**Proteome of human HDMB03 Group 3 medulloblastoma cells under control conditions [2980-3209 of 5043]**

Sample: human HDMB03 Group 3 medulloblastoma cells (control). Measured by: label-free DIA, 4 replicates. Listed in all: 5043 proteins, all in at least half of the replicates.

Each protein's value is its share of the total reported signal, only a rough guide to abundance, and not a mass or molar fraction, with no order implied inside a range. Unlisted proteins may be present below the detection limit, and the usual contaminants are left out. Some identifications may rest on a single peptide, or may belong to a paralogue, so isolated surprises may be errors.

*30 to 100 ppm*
ABCC1
ADI1
AFF4
AGFG1
AKR1B10
ALG5
ALG8
ANAPC1
ARFGAP2
ARL2BP
ARMC10
ATP11C
ATP1A3
AURKA
BAG3
BCKDHB
BMI1
CA12
CAPN1
CDCA3
CFAP298
CLN5
CNOT2
CNOT7
COX17
CTNNA1
CTSA
DACH1
DAXX
DCUN1D5
DDX51
DESI1
DHODH
DHTKD1
DRG2
DYNLT1
ECHDC3
EEF1AKMT4/EEF1AKMT4-ECE2
EIF4E2
ELP5
EMC8
EPN2
ERMP1
FLAD1
FNTA
FNTB
GALM
GFRA1
GNAQ
GNB3
GNE
GNG4
GOLIM4
GPN1
HEBP2
HPCAL1
HSPA13
HUS1
IFIT5
INTS14
INTS5
IPO8
ISCA1
ISOC2
ITGA6
KATNB1
KCTD15
KDSR
KNSTRN
LARS2
LYRM7
LZIC
MAD1L1
MAP1S
MCCC1
MKRN2
MRPS26
NCAPG2
NDUFAF7
NDUFS6
NELFE
NIBAN2
NIPSNAP3A
NOL8
NSD3
NT5C2
ORC3
PARD6B
PARN
PCYT2
PDLIM5
PLS1
PNKD
POLR3G
POP1
PPP6R3
PRAF2
PROM1
PYCR3
QSOX2
RBM33
RBPJ
RCOR3
ROCK1
RPP40
RPS6KA3
RRM2
SAAL1
SAP30
SCOC
SEC24B
SETD7
SGTB
SLC1A3
SLC4A2
SMAP1
SMPD4
SNF8
SNIP1
SOS1
SPOUT1
SS18
STARD7
STAT1
STX7
TAB1
TBC1D23
TBR1
TCF3
TDP2
THNSL1
TIMM29
TOE1
TRIAP1
TRIOBP
TRMT1L
TRMT6
TRUB1
UFSP2
UPF2
UXT
VPS18
VPS37B
VPS72
WASHC4
WDR45B
WDR89
ZMYM4
ZNF579

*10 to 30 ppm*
ACYP1
AGO2
ASDURF
BABAM1
BEND3
BPHL
CBLL1
CCNL1
CDCA7L
CETN2
CIAO1
CIZ1
CKS1B
COX20
CSPG4
CYTH1
DAGLB
DBNL
DHRS7
DHX57
EMC4
FAM120C
FDFT1
FLYWCH2
FMNL3/FMNL2
FSAF1
GMDS
GTF2H4
HSP90AB3P
KBTBD6
KIF4A
KIRREL1
L2HGDH
L3MBTL3
LACTB2
MEF2D
MPZL1
MRPL35
MRPS25
MT-ND4
NACC1
NCBP3
NECAP1
NEMF
NES
NKTR
NSMCE3
ORMDL2/ORMDL3/ORMDL1
PDCL
POLR2G
PRKCI
PTER
PTPN2
QNG1
QRICH1
RAB5A
RBM5
RETREG3
RNASEH2B
RNASET2
RTCA
SBNO1
SCYL1
SETD3
SMC5
SMYD1
SORT1
SP3
SPATS2
SPC25
SYAP1
TAF15
TBPL1
TMEM192
UNK
UQCRFS1P1
VAT1
VPS45
YES1
YJU2
ZNF292